== Danio rerio cpt1ab (carnitine O-palmitoyltransferase) ==

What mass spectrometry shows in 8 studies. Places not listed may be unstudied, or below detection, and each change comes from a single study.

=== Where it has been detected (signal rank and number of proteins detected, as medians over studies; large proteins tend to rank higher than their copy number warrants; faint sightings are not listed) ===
* ventricle [no. 120 of 5000 (1 study)]
* atrium [no. 230 of 5300 (1 study)]
* heart [no. 130 of 1200 (1 study)]
* heart atrium [no. 270 of 830 (1 study)]
* larva [no. 1400 of 6000 (1 study)]
* larval trunk [no. 1600 of 6800 (1 study)]
* embryo [no. 2400 of 7700 (1 study)]
* liver [no. 2500 of 5200 (1 study)]
* PAC2 cells [no. 2900 of 6400 (1 study)]